Polar metabolites in Fh1-floxed mouse kidney epithelial cells expressing Cas9

Mouse kidney epithelial cells carrying floxed but intact Fh1 alleles, and expressing Cas9 without a guide RNA, were grown in high-glucose DMEM with fetal bovine serum. Polar metabolites were extracted in cold methanol/acetonitrile/water and measured by HILIC LC-MS on an Orbitrap. These cells serve as the fumarate hydratase-competent reference line in a study of how Hira loss affects Fh1-deficient cells.

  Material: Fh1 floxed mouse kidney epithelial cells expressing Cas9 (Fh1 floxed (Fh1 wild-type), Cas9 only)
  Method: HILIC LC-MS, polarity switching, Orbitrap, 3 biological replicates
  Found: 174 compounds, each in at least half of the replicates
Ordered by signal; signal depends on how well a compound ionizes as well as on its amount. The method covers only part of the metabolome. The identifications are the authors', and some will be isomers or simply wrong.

1. Glycerophosphocholine
2. Phosphocholine
3. Proline
4. Creatine
5. Glutamine
6. Leucine or Isoleucine
7. Betaine
8. Phenylalanine
9. Glutamic acid
10. Pyroglutamic acid
11. Valine
12. Methionine
13. Histidine
14. Tyrosine
15. Threonine
16. Citric acid
17. Taurine
18. Arginine
19. Glutathione
20. Malic acid
21. Carnitine
22. Creatinine
23. Alanine
24. Lactic acid
25. 1-Methylnicotinamide
26. Aspartic acid
27. Choline
28. Tryptophan
29. CAR 2:0
30. Thiamine
31. Gluconic acid
32. N-Acetylaspartic acid
33. CAR 4:0
34. Deoxycarnitine
35. beta-Alanine
36. Lysine
37. CAR 3:0
38. Phosphocreatine
39. Succinic acid
40. 2-Oxoglutaric acid
41. Pantothenic acid
42. Serine
43. ATP
44. S-Adenosylmethionine
45. Glucose
46. Inositol
47. Glycerophosphoethanolamine
48. NAD+
49. UDP-N-acetylglucosamine
50. N-Acetylhistidine
51. 4-Hydroxyproline
52. Glycine
53. Fumaric acid
54. Citrulline
55. UDP-glucose
56. UTP
57. Pyruvic acid
58. Glycerol 3-phosphate
59. Aconitic acid
60. Glyceraldehyde 3-phosphate
61. Ophthalmic acid
62. Dimethylarginine
63. 5'-Methylthioadenosine
64. Hypoxanthine
65. Xanthine
66. gamma-Glutamylproline
67. UDP
68. Dihydroxyacetone phosphate
69. N6,N6,N6-Trimethyllysine
70. ADP
71. gamma-Glutamylglycine
72. Pyridoxine
73. N-Acetylglutamic acid
74. 2-Phosphoglyceric acid or 3-Phosphoglyceric acid
75. N-Acetyltaurine
76. CAR 5:0
77. 4-Methyl-2-oxopentanoic acid
78. Glucose 6-phosphate
79. Hippuric acid
80. Asparagine
81. Adenine
82. Orotic acid
83. Uric acid
84. Hypotaurine
85. Sarcosine
86. Fructose bisphosphate
87. Carnosine
88. Dihydroorotic acid
89. Homoarginine
90. Pentose phosphate
91. Fructose 6-phosphate
92. N-Acetylmethionine
93. Guanidoacetic acid
94. Cysteinylglycine
95. CTP
96. Cyclic ADP-ribose
97. 4-Hydroxyphenyllactic acid
98. AMP
99. Orotidine
100. N-Acetylneuraminic acid
101. Phosphoenolpyruvic acid
102. Cytosine
103. Kynurenine
104. N-Carbamoylaspartic acid
105. CMP-N-acetylneuraminic acid
106. gamma-Glutamylcysteine
107. CDP
108. Phosphoserine
109. CDP-choline
110. dTTP
111. gamma-Glutamylalanine
112. Sedoheptulose 7-phosphate
113. UMP
114. Ornithine
115. Adenosine
116. Quinolinic acid
117. GTP
118. CAR 18:0
119. 4-Hydroxyphenylpyruvic acid
120. Glucuronic acid
121. CAR 14:1
122. N-Acetylaspartylglutamic acid
123. N-Acetylglutamine
124. Acetyl-CoA
125. Glutathione disulfide
126. GDP
127. S-Adenosylhomocysteine
128. 2-Oxoisovaleric acid
129. gamma-Glutamylglutamic acid
130. N-Acetylarginine
131. Glycylglycine
132. N-Acetylasparagine
133. 6-Phosphogluconic acid
134. Malonic acid
135. CMP
136. Homocitrulline
137. CAR 6:0
138. N-Acetylhexosamine phosphate
139. NADP+
140. gamma-Glutamylglutamine
141. Argininosuccinic acid
142. NADPH
143. CAR 16:0
144. Uridine
145. Methionine sulfoxide
146. Cysteic acid
147. FAD
148. Cystathionine
149. GDP-fucose
150. CAR 14:0
151. Guanosine
152. GMP
153. epsilon-(gamma-Glutamyl)lysine
154. ADP-ribose
155. Homocysteine
156. CAR 16:1
157. dCTP
158. Inosine
159. Xanthosine
160. NADH
161. GDP-glucose
162. dTMP
163. beta-Citrylglutamic acid
164. S-Succinylglutathione
165. IMP
166. dATP
167. cAMP
168. Pentose bisphosphate
169. S-(2-Succinyl)cysteine
170. 5-Formamidoimidazole-4-carboxamide ribotide
171. Succinyladenosine
172. S-Lactoylglutathione
173. AICAR
174. SAICAR

Choline-pathway metabolites (glycerophosphocholine and phosphocholine) give the strongest signals, followed by proline, creatine, glutamine and other amino acids. TCA-cycle intermediates such as citrate and malate sit well above fumarate. Peak area depends on ionisation efficiency as well as amount, so ranks across chemical classes are only approximate.